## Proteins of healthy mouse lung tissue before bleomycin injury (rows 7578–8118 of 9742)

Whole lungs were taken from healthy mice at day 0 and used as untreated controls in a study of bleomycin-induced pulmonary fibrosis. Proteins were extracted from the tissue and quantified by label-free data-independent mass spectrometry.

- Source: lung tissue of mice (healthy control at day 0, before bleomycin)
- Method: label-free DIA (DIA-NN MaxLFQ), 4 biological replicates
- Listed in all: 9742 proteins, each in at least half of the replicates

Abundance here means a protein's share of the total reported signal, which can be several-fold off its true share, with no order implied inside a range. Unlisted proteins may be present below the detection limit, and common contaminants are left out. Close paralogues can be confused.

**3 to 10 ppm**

| Gene | Name |
| --- | --- |
| 1810009A15Rik | LBH domain-containing 1 |
| 2310022A10Rik | RIKEN cDNA 2310022A10 gene |
| 2410002F23Rik | RIKEN cDNA 2410002F23 gene |
| 2810004N23Rik | Uncharacterized protein |
| 4933427D14Rik | RIKEN cDNA 4933427D14 gene |
| Aatk | Serine/threonine-protein kinase LMTK1 |
| Abcc9 | ATP-binding cassette sub-family C member 9 |
| Abhd13 | Protein ABHD13 |
| Abhd17b | Alpha/beta hydrolase domain-containing protein 17B |
| Accs | 1-aminocyclopropane-1-carboxylate synthase-like protein 1 |
| Adamts1 | A disintegrin and metalloproteinase with thrombospondin motifs 1 |
| Adamts9 | A disintegrin-like and metallopeptidase (reprolysin type) with thrombospondin type 1 motif, 9 |
| Adcy6 | Adenylate cyclase type 6 |
| Adrb3 | Beta-3 adrenergic receptor |
| Aff4 | AF4/FMR2 family member 4 |
| Agmo | Alkylglycerol monooxygenase |
| Agtpbp1 | Cytosolic carboxypeptidase 1 |
| Ahi1 | Jouberin |
| Alms1 | Centrosome-associated protein ALMS1 |
| Ammecr1l | AMMECR1-like protein |
| Amot | Angiomotin |
| Ankh | Mineralization regulator ANKH |
| Ankrd11 | Ankyrin repeat domain-containing protein 11 |
| Apbb1 | Amyloid beta precursor protein binding family B member 1 |
| Aplf | Aprataxin and PNK-like factor |
| Arl6ip4 | ADP-ribosylation factor-like protein 6-interacting protein 4 |
| Armc9 | LisH domain-containing protein ARMC9 |
| Atf7 | Cyclic AMP-dependent transcription factor ATF-7 |
| Atg16l2 | Protein Atg16l2 |
| Atp8b1 | Phospholipid-transporting ATPase IC |
| Atr | Serine/threonine-protein kinase ATR |
| Atrnl1 | Attractin-like protein 1 |
| Aven | Cell death regulator Aven |
| Bach2 | Transcription regulator protein BACH2 |
| Banp | Protein BANP |
| Bbs4 | BBSome complex member BBS4 |
| Bbs9 | Protein PTHB1 |
| Bcas1 | Breast carcinoma-amplified sequence 1 homolog |
| Bicra | BRD4-interacting chromatin-remodeling complex-associated protein |
| Bicral | BRD4-interacting chromatin-remodeling complex-associated protein-like |
| Blnk | B-cell linker protein |
| Bloc1s3 | Biogenesis of lysosome-related organelles complex 1 subunit 3 |
| Bnip3 | BCL2/adenovirus E1B 19 kDa protein-interacting protein 3 |
| Borcs8 | BLOC-1-related complex subunit 8 |
| Btbd1 | BTB/POZ domain-containing protein 1 |
| Btbd2 | BTB (POZ) domain containing 2 |
| C1qtnf1 | Complement C1q tumor necrosis factor-related protein 1 |
| C1qtnf7 | Complement C1q tumor necrosis factor-related protein 7 |
| Cables1 | CDK5 and ABL1 enzyme substrate 1 |
| Cadm3 | Cell adhesion molecule 3 |
| Camk2a | Calcium/calmodulin-dependent protein kinase type II subunit alpha |
| Casc3 | Protein CASC3 |
| Castor2 | Cytosolic arginine sensor for mTORC1 subunit 2 |
| Cavin4 | Caveolae-associated protein 4 |
| Cbs | Cystathionine beta-synthase |
| Cbx7 | Chromobox protein homolog 7 |
| Ccdc174 | Coiled-coil domain-containing protein 174 |
| Ccdc181 | Coiled-coil domain-containing protein 181 |
| Ccdc51 | Mitochondrial potassium channel |
| Ccdc71l | Coiled-coil domain containing 71 like |
| Ccdc85c | Coiled-coil domain-containing protein 85C |
| Ccdc92 | Coiled-coil domain-containing protein 92 |
| Cckar | Cholecystokinin receptor type A |
| Ccl21a/Ccl21b/Ccl21c | C-C motif chemokine 21a |
| Ccn1 | CCN family member 1 |
| Ccndbp1 | Cyclin-D1-binding protein 1 |
| Ccnt2 | Cyclin-T2 |
| Ccser2 | Serine-rich coiled-coil domain-containing protein 2 |
| Cd22 | B-cell receptor CD22 |
| Cd79b | B-cell antigen receptor complex-associated protein beta chain |
| Cdc123 | Translation initiation factor eIF2 assembly protein |
| Cdh4 | Cadherin-4 |
| Cdk16 | Cyclin-dependent kinase 16 |
| Cdk7 | Cyclin-dependent kinase 7 |
| Cdkn1c | Cyclin-dependent kinase inhibitor 1C |
| Cdyl | Chromodomain Y-like protein |
| Cebpa | CCAAT/enhancer-binding protein alpha |
| Cebpz | CCAAT/enhancer-binding protein zeta |
| Cebpzos | Protein CEBPZOS |
| Cela2a | Chymotrypsin-like elastase family member 2A |
| Cep164 | Centrosomal protein of 164 kDa |
| Cep192 | Centrosomal protein 192 |
| Cep295 | Centrosomal protein of 295 kDa |
| Cep95 | Centrosomal protein of 95 kDa |
| Cfap298 | Cilia- and flagella-associated protein 298 |
| Cfap65 | Cilia- and flagella-associated protein 65 |
| Cflar | CASP8 and FADD-like apoptosis regulator |
| Chchd7 | Coiled-coil-helix-coiled-coil-helix domain-containing protein 7 |
| Ciao2b | Cytosolic iron-sulfur assembly component 2B |
| Cibar1 | CBY1-interacting BAR domain-containing protein 1 |
| Clec12a | C-type lectin domain family 12 member A |
| Clec4f | C-type lectin domain family 4 member F |
| Clock | Circadian locomoter output cycles protein kaput |
| Cmss1 | Protein CMSS1 |
| Cmtm3 | CKLF-like MARVEL transmembrane domain-containing protein 3 |
| Cnksr3 | Connector enhancer of kinase suppressor of ras 3 |
| Cntrob | Centrobin |
| Coq8b | Atypical kinase COQ8B, mitochondrial |
| CP1-10VL | Immunoglobulin kappa chain variable 8-30 |
| Cpsf4 | Cleavage and polyadenylation specificity factor subunit 4 |
| Cpxm1 | Probable carboxypeptidase X1 |
| Cracr2a | EF-hand calcium-binding domain-containing protein 4B |
| Csgalnact1 | Chondroitin sulfate N-acetylgalactosaminyltransferase 1 |
| Csnk1g2 | Casein kinase I isoform gamma-2 |
| Cspp1 | Centrosome and spindle pole associated protein 1 |
| Cst6 | Cst6 protein |
| Ctnnd2 | Catenin delta-2 |
| Cyp2e1 | Cytochrome P450 2E1 |
| Dagla | Diacylglycerol lipase-alpha |
| Dcp1b | mRNA-decapping enzyme 1B |
| Ddb2 | DNA damage-binding protein 2 |
| Ddx10 | Probable ATP-dependent RNA helicase DDX10 |
| Ddx55 | ATP-dependent RNA helicase DDX55 |
| Def8 | Differentially expressed in FDCP 8 |
| Dennd2a | DENN domain-containing protein 2A |
| Dhps | Deoxyhypusine synthase |
| Dhx32 | Putative pre-mRNA-splicing factor ATP-dependent RNA helicase DHX32 |
| Dipk1a | Divergent protein kinase domain 1A |
| Dis3l | DIS3-like exonuclease 1 |
| Dnaaf3 | Dynein axonemal assembly factor 3 |
| Dnah7b | Dynein, axonemal, heavy chain 7B |
| Dnai4 | Dynein axonemal intermediate chain 4 |
| Dnai7 | Dynein axonemal intermediate chain 7 |
| Dnal1 | Dynein axonemal light chain 1 |
| Dohh | Deoxyhypusine hydroxylase |
| Dph1 | 2-(3-amino-3-carboxypropyl)histidine synthase subunit 1 |
| Dph2 | 2-(3-amino-3-carboxypropyl)histidine synthase subunit 2 |
| Dusp28 | Dual specificity phosphatase 28 |
| Dynlt2b | Dynein light chain Tctex-type protein 2B |
| Dyrk2 | Dual specificity tyrosine-phosphorylation-regulated kinase 2 |
| Ect2l | Epithelial cell transforming sequence 2 oncogene-like |
| Eeig2 | EEIG family member 2 |
| Efhb | EF-hand domain-containing family member B |
| Eif4ebp2 | Eukaryotic translation initiation factor 4E-binding protein 2 |
| Elovl5 | Very long chain fatty acid elongase 5 |
| Emcn | Endomucin |
| Enpp2 | Autotaxin |
| Epc2 | Enhancer of polycomb homolog 2 |
| Ercc3 | General transcription and DNA repair factor IIH helicase/translocase subunit XPB |
| Ermap | Erythroid membrane-associated protein |
| Errfi1 | ERBB receptor feedback inhibitor 1 |
| Evc | EvC complex member EVC |
| Fam118b | Protein FAM118B |
| Fam162b | Protein FAM162B |
| Fam76a | Protein FAM76A |
| Fat4 | Protocadherin Fat 4 |
| Fbp2 | Fructose-1,6-bisphosphatase isozyme 2 |
| Fbxl17 | F-box/LRR-repeat protein 17 |
| Fbxl8 | F-box/LRR-repeat protein 8 |
| Fchsd1 | F-BAR and double SH3 domains protein 1 |
| Fcn2 | Ficolin-2 |
| Fem1aa | Protein fem-1 homolog A-A |
| Fgd2 | FYVE, RhoGEF and PH domain-containing protein 2 |
| Fhip1a | FHF complex subunit HOOK-interacting protein 1A |
| Fkbp1b | Peptidyl-prolyl cis-trans isomerase FKBP1B |
| Fmc1 | Protein FMC1 homolog |
| Foxg1 | Forkhead box protein G1 |
| Foxo3 | Forkhead box protein O3 |
| Fras1 | Extracellular matrix organizing protein FRAS1 |
| Frem2 | FRAS1-related extracellular matrix protein 2 |
| Fuom | Fucose mutarotase |
| Fv1 | Friend virus susceptibility protein 1 |
| Galnt10 | Polypeptide N-acetylgalactosaminyltransferase 10 |
| Garem1 | GRB2-associated and regulator of MAPK protein |
| Garnl3 | GTPase-activating Rap/Ran-GAP domain-like protein 3 |
| Gas1 | Growth arrest-specific protein 1 |
| Gcfc2 | Intron Large complex component GCFC2 |
| Gdpd5 | Glycerophosphodiester phosphodiesterase domain-containing protein 5 |
| Gon4l | GON-4-like protein |
| Gpm6b | Neuronal membrane glycoprotein M6-b |
| Gpr182 | G-protein coupled receptor 182 |
| Gprc5c | G-protein coupled receptor family C group 5 member C |
| Gramd1a | Protein Aster-A |
| Gsap | Gamma-secretase-activating protein |
| Gtf2h1 | General transcription factor IIH subunit 1 |
| Gzmb | Granzyme B(G,H) |
| Haus5 | HAUS augmin-like complex subunit 5 |
| Hbegf | Proheparin-binding EGF-like growth factor |
| Hbp1 | HMG box-containing protein 1 |
| Hdac8 | Histone deacetylase 8 |
| Heca | Hdc homolog, cell cycle regulator |
| Hemk2 | Methyltransferase HEMK2 |
| Herpud1 | Homocysteine-responsive endoplasmic reticulum-resident ubiquitin-like domain member 1 protein |
| Hipk1 | Homeodomain-interacting protein kinase 1 |
| Hmcn2 | Hemicentin-2 |
| Hmg20b | SWI/SNF-related matrix-associated actin-dependent regulator of chromatin subfamily E member 1-related |
| Hpse | Heparanase |
| Igk | Immunoglobulin kappa variable 3-7 |
| Igkv4-72 | Anti-lipoteichoic acid light chain variable region |
| Igkv8-19 | Immunoglobulin kappa variable 8-19 |
| Ikzf1 | DNA-binding protein Ikaros |
| Il17rd | Interleukin-17 receptor D |
| Il18 | Interleukin-18 |
| Il1rn | Interleukin-1 receptor antagonist protein |
| Il2rg | Cytokine receptor common subunit gamma |
| Ildr1 | Immunoglobulin-like domain-containing receptor 1 |
| Ing4 | Inhibitor of growth protein 4 |
| Ino80 | Chromatin-remodeling ATPase INO80 |
| Ino80b | INO80 complex subunit B |
| Ino80e | INO80 complex subunit E |
| Ints6l | Integrator complex subunit 6-like |
| Ip6k1 | Inositol hexakisphosphate kinase 1 |
| Iqcb1 | IQ calmodulin-binding motif-containing protein 1 |
| Iqcd | Dynein regulatory complex protein 10 |
| Irag2 | Inositol 1,4,5-triphosphate receptor associated 2 |
| Ireb2 | Iron-responsive element-binding protein 2 |
| Irs1 | Insulin receptor substrate 1 |
| Itprip | Inositol 1,4,5-trisphosphate receptor-interacting protein |
| Jmjd1c | Probable JmjC domain-containing histone demethylation protein 2C |
| Kat2b | Histone acetyltransferase KAT2B |
| Kcnj15 | ATP-sensitive inward rectifier potassium channel 15 |
| Kctd12b | Potassium channel tetramerisation domain containing 12b |
| Kdm2b | Lysine-specific demethylase 2B |
| Kdm3a | Lysine-specific demethylase 3A |
| Kdm4a | Lysine-specific demethylase 4A |
| Kdm5c | Lysine-specific demethylase 5C |
| Kdm6a | Lysine-specific demethylase 6A |
| Kdm6b | Lysine-specific demethylase 6B |
| Khk | Ketohexokinase |
| Kif4 | Chromosome-associated kinesin KIF4 |
| Kif7 | Kinesin-like protein KIF7 |
| Kifc3 | Kinesin-like protein KIFC3 |
| Klf13 | Krueppel-like factor 13 |
| Kmt2c | Histone-lysine N-methyltransferase 2C |
| Kmt5b | Histone-lysine N-methyltransferase KMT5B |
| Kmt5c | Histone-lysine N-methyltransferase KMT5C |
| Kxd1 | KxDL motif-containing protein 1 |
| Lacc1 | Purine nucleoside phosphorylase LACC1 |
| Larp1b | La ribonucleoprotein 1B |
| Lca5 | Lebercilin |
| Lin9 | Protein lin-9 homolog |
| Lipt1 | Lipoyl amidotransferase LIPT1, mitochondrial |
| Lpin3 | Phosphatidate phosphatase LPIN3 |
| Lpxn | Leupaxin |
| Lrmda | Leucine-rich melanocyte differentiation-associated protein |
| Lrrc17 | Leucine-rich repeat-containing protein 17 |
| Lrrc8b | Volume-regulated anion channel subunit LRRC8B |
| Lrrc8e | Volume-regulated anion channel subunit LRRC8E |
| LRWD1 | Leucine-rich repeat and WD repeat-containing protein 1 |
| Ltb4r | Leukotriene B4 receptor 1 |
| Lztr1 | Leucine-zipper-like transcriptional regulator 1 |
| Magix | PDZ domain-containing protein MAGIX |
| Mak16 | Protein MAK16 homolog |
| Man1c1 | alpha-1,2-Mannosidase |
| Map3k1 | Mitogen-activated protein kinase kinase kinase 1 |
| Mapk8 | Mitogen-activated protein kinase 8 |
| Mast2 | Microtubule-associated serine/threonine-protein kinase 2 |
| Matn2 | Matrilin-2 |
| Mau2 | MAU2 chromatid cohesion factor homolog |
| Mb21d2 | Nucleotidyltransferase MB21D2 |
| Mbip | MAP3K12-binding inhibitory protein 1 |
| Mboat2 | Membrane-bound glycerophospholipid O-acyltransferase 2 |
| Mbtd1 | MBT domain-containing protein 1 |
| Mcoln1 | Mucolipin-1 |
| Mcrs1 | Microspherule protein 1 |
| Med13 | Mediator of RNA polymerase II transcription subunit 13 |
| Med13l | Mediator of RNA polymerase II transcription subunit 13-like |
| Med26 | Mediator of RNA polymerase II transcription subunit 26 |
| Med29 | Mediator of RNA polymerase II transcription subunit 29 |
| Med6 | Mediator of RNA polymerase II transcription subunit 6 |
| Mef2a | Myocyte-specific enhancer factor 2A |
| Megf6 | Multiple epidermal growth factor-like domains protein 6 |
| Meig1 | Meiosis-expressed gene 1 protein |
| Mfsd3 | Major facilitator superfamily domain-containing protein 3 |
| Mgat4a | Alpha-1,3-mannosyl-glycoprotein 4-beta-N-acetylglucosaminyltransferase A |
| Mgat4b | Alpha-1,3-mannosyl-glycoprotein 4-beta-N-acetylglucosaminyltransferase B |
| Mgat5 | Alpha-1,6-mannosylglycoprotein 6-beta-N-acetylglucosaminyltransferase A |
| Mkln1 | Muskelin |
| Mlxip | MLX-interacting protein |
| Mnt | Max-binding protein MNT |
| Mon1b | Vacuolar fusion protein MON1 homolog B |
| Mospd1 | Motile sperm domain-containing protein 1 |
| Mpnd | MPN domain-containing protein |
| Mrpl15 | Large ribosomal subunit protein uL15m |
| Mrpl49 | Large ribosomal subunit protein mL49 |
| Mrpl55 | Large ribosomal subunit protein mL55 |
| Mrps21 | Small ribosomal subunit protein bS21m |
| Mrps34 | Small ribosomal subunit protein mS34 |
| Mrps7 | Small ribosomal subunit protein uS7m |
| Msl2 | E3 ubiquitin-protein ligase MSL2 |
| Msl3b | MSL complex subunit 3B |
| Mterf4 | Transcription termination factor 4, mitochondrial |
| Mtf2 | Metal-response element-binding transcription factor 2 |
| Mtus1 | Microtubule-associated tumor suppressor 1 homolog |
| Myo19 | Unconventional myosin-XIX |
| Myo7a | Unconventional myosin-VIIa |
| Napepld | N-acyl-phosphatidylethanolamine-hydrolyzing phospholipase D |
| Nav2 | Neuron navigator 2 |
| Ndor1 | NADPH-dependent diflavin oxidoreductase 1 |
| Ndufb6 | NADH dehydrogenase [ubiquinone] 1 beta subcomplex subunit 6 |
| Nek3 | Serine/threonine-protein kinase Nek3 |
| Nek8 | Serine/threonine-protein kinase Nek8 |
| Nfatc2 | Nuclear factor of activated T-cells, cytoplasmic 2 |
| Nfxl1 | Nuclear transcription factor, X-box binding-like 1 |
| Noc3l | Nucleolar complex protein 3 homolog |
| Nol10 | Nucleolar protein 10 |
| Nol4l | Nucleolar protein 4-like |
| Nopchap1 | NOP protein chaperone 1 |
| Nphp1 | Nephrocystin-1 |
| Nr1h5 | Nuclear receptor subfamily 1, group H, member 5 |
| Nrde2 | Nuclear exosome regulator NRDE2 |
| Nsrp1 | Nuclear speckle splicing regulatory protein 1 |
| Nsun5 | 28S rRNA (cytosine-C(5))-methyltransferase |
| Ntmt1 | N-terminal Xaa-Pro-Lys N-methyltransferase 1 |
| Nudt17 | m7GpppN-mRNA hydrolase NUDT17 |
| Obi1 | ORC ubiquitin ligase 1 |
| ODAD3 | Outer dynein arm-docking complex subunit 3 |
| Olfm1 | Noelin |
| Ormdl3 | ORM1-like protein 3 |
| P2ry12 | P2Y purinoceptor 12 |
| Pabir1 | P2R1A-PPP2R2A-interacting phosphatase regulator 1 |
| Pagr1a | PAXIP1-associated glutamate-rich protein 1A |
| Pcdh17 | Protocadherin 17 |
| Pcdh7 | Protocadherin 7 |
| Pcdhgb6 | Protocadherin gamma B6 |
| Pdcd2 | Programmed cell death protein 2 |
| Pdf | Peptide deformylase, mitochondrial |
| Pdzrn3 | E3 ubiquitin-protein ligase PDZRN3 |
| Pear1 | Platelet endothelial aggregation receptor 1 |
| Peli1 | E3 ubiquitin-protein ligase pellino homolog 1 |
| Pex10 | Peroxisome biogenesis factor 10 |
| Pex12 | Peroxisome assembly protein 12 |
| Phospho2 | Pyridoxal phosphate phosphatase PHOSPHO2 |
| Pigb | GPI alpha-1,2-mannosyltransferase 3 |
| Pigk | GPI-anchor transamidase |
| Pik3r2 | Phosphatidylinositol 3-kinase regulatory subunit beta |
| Pja1 | E3 ubiquitin-protein ligase Praja-1 |
| Pja2 | E3 ubiquitin-protein ligase Praja-2 |
| Pla2g4c | Cytosolic phospholipase A2 gamma |
| Plce1 | 1-phosphatidylinositol 4,5-bisphosphate phosphodiesterase epsilon-1 |
| Plekhg3 | Pleckstrin homology domain-containing family G member 3 |
| Plekhm1 | Pleckstrin homology domain-containing family M member 1 |
| Plekhm2 | Pleckstrin homology domain-containing family M member 2 |
| Plpp6 | Polyisoprenoid diphosphate/phosphate phosphohydrolase PLPP6 |
| Plxdc1 | Plexin domain-containing protein 1 |
| Pofut1 | GDP-fucose protein O-fucosyltransferase 1 |
| Poll | DNA polymerase lambda |
| Polr1a | DNA-directed RNA polymerase I subunit RPA1 |
| Polr1b | DNA-directed RNA polymerase I subunit RPA2 |
| Polr2m | DNA-directed RNA polymerase II subunit GRINL1A |
| Polr3b | DNA-directed RNA polymerase III subunit RPC2 |
| Polr3d | DNA-directed RNA polymerase III subunit RPC4 |
| Polrmt | DNA-directed RNA polymerase, mitochondrial |
| Pomgnt1 | Protein O-linked-mannose beta-1,2-N-acetylglucosaminyltransferase 1 |
| Ppip5k1 | Inositol hexakisphosphate and diphosphoinositol-pentakisphosphate kinase 1 |
| Ppp1r16b | Protein phosphatase 1 regulatory inhibitor subunit 16B |
| Ppp2r3c | Serine/threonine-protein phosphatase 2A regulatory subunit B'' subunit gamma |
| Ppp4r3b | Serine/threonine-protein phosphatase 4 regulatory subunit 3B |
| Ppp4r4 | Serine/threonine-protein phosphatase 4 regulatory subunit 4 |
| Prdm15 | PR domain zinc finger protein 15 |
| Prepl | Prolyl endopeptidase-like |
| Prob1 | Proline rich basic protein 1 |
| Prpf18 | Pre-mRNA-splicing factor 18 |
| Prrg3 | Transmembrane gamma-carboxyglutamic acid protein 3 |
| Prxl2b | Prostamide/prostaglandin F synthase |
| Psen2 | Presenilin-2 |
| Psmd10 | 26S proteasome non-ATPase regulatory subunit 10 |
| Ptcd1 | Pentatricopeptide repeat-containing protein 1, mitochondrial |
| Ptgir | Prostacyclin receptor |
| Pusl1 | tRNA pseudouridine synthase-like 1 |
| Pwp2 | Periodic tryptophan protein 2 homolog |
| Pyroxd1 | Pyridine nucleotide-disulfide oxidoreductase domain-containing protein 1 |
| Q5EBG8 | Uncharacterized protein C1orf50 homolog |
| Q91WD4 | UPF0415 protein C7orf25 homolog |
| Rab19 | Ras-related protein Rab-19 |
| Ramac | RNA guanine-N7 methyltransferase activating subunit |
| Rapgef5 | Rap guanine nucleotide exchange factor 5 |
| Rbks | Ribokinase |
| Rbl1 | Retinoblastoma-like protein 1 |
| Rbm24/Rbm38 | RNA-binding protein 24 |
| Rbm43 | RNA-binding protein 43 |
| Relb | Transcription factor RelB |
| Reln | Reelin |
| Retreg2 | Reticulophagy regulator 2 |
| Rfx3 | Transcription factor RFX3 |
| Rgs10 | Regulator of G-protein signaling 10 |
| Rgs6 | Regulator of G-protein signaling 6 |
| Rhd | Blood group Rh(D) polypeptide |
| Rin2 | Ras and Rab interactor 2 |
| Ring1 | E3 ubiquitin-protein ligase RING1 |
| Riok2 | Serine/threonine-protein kinase RIO2 |
| Rnf13 | E3 ubiquitin-protein ligase RNF13 |
| Rnf146 | E3 ubiquitin-protein ligase RNF146 |
| Rnf149 | E3 ubiquitin-protein ligase RNF149 |
| Rngtt | mRNA-capping enzyme |
| Rpa3 | Replication protein A 14 kDa subunit |
| Rpap2 | Putative RNA polymerase II subunit B1 CTD phosphatase Rpap2 |
| Rpgr | X-linked retinitis pigmentosa GTPase regulator |
| S100a14 | Protein S100-A14 |
| Sash3 | SAM and SH3 domain-containing protein 3 |
| Scamp5 | Secretory carrier-associated membrane protein 5 |
| Scap | Sterol regulatory element-binding protein cleavage-activating protein |
| Scara5 | Scavenger receptor class A member 5 |
| Scgb1b11 | ABPA11_a18 |
| Scn10a | Sodium channel protein type 10 subunit alpha |
| Sec61g | Protein transport protein Sec61 subunit gamma |
| Selenow | Selenoprotein W |
| Sema3b | Semaphorin-3B |
| Sesn2 | Sestrin-2 |
| Sft2d2 | Vesicle transport protein SFT2B |
| Sgk3 | Serine/threonine-protein kinase Sgk3 |
| Sh3bgr | SH3 domain-binding glutamic acid-rich protein |
| Sh3bp5l | SH3 domain-binding protein 5-like |
| Sh3gl2 | Endophilin-A1 |
| Sirt7 | NAD-dependent protein deacetylase sirtuin-7 |
| Slc1a1 | Excitatory amino acid transporter 3 |
| Slc25a19 | Mitochondrial thiamine pyrophosphate carrier |
| Slc25a46 | Mitochondrial outer membrane protein SLC25A46 |
| Slc35g2 | Solute carrier family 35 member G2 |
| Slc38a1 | Sodium-coupled neutral amino acid symporter 1 |
| Slc38a5 | Sodium-coupled neutral amino acid transporter 5 |
| Slc39a11 | Zinc transporter ZIP11 |
| Slc41a1 | Solute carrier family 41 member 1 |
| Slc66a2 | Solute carrier family 66 member 2 |
| Slx9 | Ribosome biogenesis protein SLX9 homolog |
| Smad1 | Mothers against decapentaplegic homolog 1 |
| Smg5 | Nonsense-mediated mRNA decay factor SMG5 |
| Snapin | SNARE-associated protein Snapin |
| Snip1 | Smad nuclear-interacting protein 1 |
| Snrnp35 | U11/U12 small nuclear ribonucleoprotein 35 kDa protein |
| Sntg2 | Gamma-2-syntrophin |
| Snx11 | Sorting nexin-11 |
| Snx16 | Sorting nexin-16 |
| Snx8 | Sorting nexin-8 |
| Sox13 | Transcription factor SOX-13 |
| Sp1 | Transcription factor Sp1 |
| Sp2 | Transcription factor Sp2 |
| Spa17 | Sperm surface protein Sp17 |
| Spef1 | Sperm flagellar protein 1 |
| Spef2 | Sperm flagellar protein 2 |
| Sphk1 | Sphingosine kinase 1 |
| Spire1 | Protein spire homolog 1 |
| Sra1 | Steroid receptor RNA activator 1 |
| Srf | Serum response factor |
| Srgap1 | SLIT-ROBO Rho GTPase-activating protein 1 |
| St8sia4 | CMP-N-acetylneuraminate-poly-alpha-2,8-sialyltransferase |
| Stard3 | StAR-related lipid transfer protein 3 |
| Stard4 | StAR-related lipid transfer protein 4 |
| Stat4 | Signal transducer and activator of transcription 4 |
| Stfa1 | Stefin-1 |
| Stk11ip | Serine/threonine-protein kinase 11-interacting protein |
| Sufu | Suppressor of fused homolog |
| Sugct | Succinyl-CoA:glutarate CoA-transferase |
| Supt7l | STAGA complex 65 subunit gamma |
| Sync | Syncoilin |
| Szrd1 | SUZ RNA-binding domain-containing |
| Taf11 | Transcription initiation factor TFIID subunit 11 |
| Taf5l | TAF5-like RNA polymerase II p300/CBP-associated factor-associated factor 65 kDa subunit 5L |
| Talpid3 | Protein TALPID3 |
| Tank | TRAF family member-associated NF-kappa-B activator |
| Tbc1d31 | TBC1 domain family member 31 |
| Tbc1d7 | TBC1 domain family member 7 |
| Tbkbp1 | TANK-binding kinase 1-binding protein 1 |
| Tbpl1 | TATA box-binding protein-like 1 |
| Tbx4 | T-box transcription factor TBX4 |
| Tcf12 | Transcription factor 12 |
| Tchp | Trichoplein keratin filament-binding protein |
| Tcp11l1 | T-complex protein 11-like protein 1 |
| Tctn1 | Tectonic-1 |
| Tead3 | Transcriptional enhancer factor TEF-5 |
| Telo2 | Telomere length regulation protein TEL2 homolog |
| Tfcp2 | Alpha-globin transcription factor CP2 |
| Tfe3 | Transcription factor E3 |
| Tgs1 | Trimethylguanosine synthase |
| Tia1 | Cytotoxic granule associated RNA binding protein TIA1 |
| Tiam1 | Rho guanine nucleotide exchange factor TIAM1 |
| Timm23 | Mitochondrial import inner membrane translocase subunit Tim23 |
| Tlk2 | Serine/threonine-protein kinase tousled-like 2 |
| Tm7sf3 | Transmembrane 7 superfamily member 3 |
| Tma16 | Translation machinery-associated protein 16 |
| Tmbim1 | Protein lifeguard 3 |
| Tmem184a | Transmembrane protein 184A |
| Tmem223 | Transmembrane protein 223 |
| Tmem237 | Transmembrane protein 237 |
| Tmem41a | Transmembrane protein 41A |
| Tmem59 | Transmembrane protein 59 |
| Tmem62 | Transmembrane protein 62 |
| Tmem68 | DGAT1/2-independent enzyme synthesizing storage lipids |
| Tmlhe | Trimethyllysine dioxygenase, mitochondrial |
| Tmprss4 | Transmembrane protease serine 4 |
| Tmtc1 | Protein O-mannosyl-transferase TMTC1 |
| Tnfaip1 | BTB/POZ domain-containing adapter for CUL3-mediated RhoA degradation protein 2 |
| Tnfaip8 | Tumor necrosis factor alpha-induced protein 8 |
| Tnks | Poly [ADP-ribose] polymerase tankyrase-1 |
| Tox2 | TOX high mobility group box family member 2 |
| Traf3ip1 | TRAF3-interacting protein 1 |
| Trarg1 | Trafficking regulator of GLUT4 1 |
| Tril | TLR4 interactor with leucine rich repeats |
| Trip13 | Pachytene checkpoint protein 2 homolog |
| Trmt11 | tRNA (guanine(10)-N(2))-methyltransferase TRMT11 |
| Trmt44 | Probable tRNA (uracil-O(2)-)-methyltransferase |
| Trpv4 | Transient receptor potential cation channel subfamily V member 4 |
| Tsc22d3 | TSC22 domain family protein 3 |
| Tspyl1 | Testis-specific Y-encoded-like protein 1 |
| Ttc21b | Tetratricopeptide repeat protein 21B |
| Ttc3 | E3 ubiquitin-protein ligase TTC3 |
| Tuft1 | Tuftelin |
| Tut1 | Speckle targeted PIP5K1A-regulated poly(A) polymerase |
| Ubash3a | Ubiquitin-associated and SH3 domain-containing protein A |
| Ubxn10 | UBX domain-containing protein 10 |
| Ugcg | Ceramide glucosyltransferase |
| Ulk3 | Serine/threonine-protein kinase ULK3 |
| Ulk4 | Serine/threonine-protein kinase ULK4 |
| Unc45b | Protein unc-45 homolog B |
| Uqcc1 | Ubiquinol-cytochrome c reductase complex assembly factor 1 |
| Urb2 | URB2 ribosome biogenesis 2 homolog (S. cerevisiae) |
| Usp12 | Ubiquitin carboxyl-terminal hydrolase 12 |
| Usp13 | Ubiquitin carboxyl-terminal hydrolase 13 |
| Usp20 | Ubiquitin carboxyl-terminal hydrolase 20 |
| Usp30 | Ubiquitin carboxyl-terminal hydrolase 30 |
| Utp14a | U3 small nucleolar RNA-associated protein 14 homolog A |
| Utp25 | U3 small nucleolar RNA-associated protein 25 homolog |
| Uty | Histone demethylase UTY |
| Vamp4 | Vesicle-associated membrane protein 4 |
| Vsig2 | V-set and immunoglobulin domain-containing protein 2 |
| Vsir | V-type immunoglobulin domain-containing suppressor of T-cell activation |
| Wdr75 | WD repeat-containing protein 75 |
| Wdr89 | WD repeat-containing protein 89 |
| Xk | Endoplasmic reticulum membrane adapter protein XK |
| Xpa | DNA repair protein complementing XP-A cells homolog |
| Xpr1 | Solute carrier family 53 member 1 |
| Yif1a | Protein YIF1A |
| Zbtb11 | Zinc finger and BTB domain-containing protein 11 |
| Zbtb16 | Zbtb16 protein |
| Zbtb22 | Zinc finger and BTB domain-containing protein 22 |
| Zbtb38 | CtBP-interacting BTB zinc finger protein |
| Zbtb4 | Zinc finger and BTB domain-containing protein 4 |
| Zc3h3 | Zinc finger CCCH domain-containing protein 3 |
| Zcchc17 | Zinc finger CCHC domain-containing protein 17 |
| Zdhhc8 | Palmitoyltransferase ZDHHC8 |
| Zfp37 | Zinc finger protein 37 |
| Zgpat | Zinc finger CCCH-type with G patch domain-containing protein |
| Zhx1 | Zinc fingers and homeoboxes protein 1 |
| Zmiz2 | Zinc finger MIZ domain-containing protein 2 |
| Znf106 | Zinc finger protein 106 |
| Znf318 | Zinc finger protein 318 |
| Znf516 | Zinc finger protein 516 |
| Znf532 | Zinc finger protein 532 |
| Znf768 | Zinc finger protein 768 |
| Znf771 | Zinc finger protein 771 |
| Znf865 | Zinc finger protein 865 |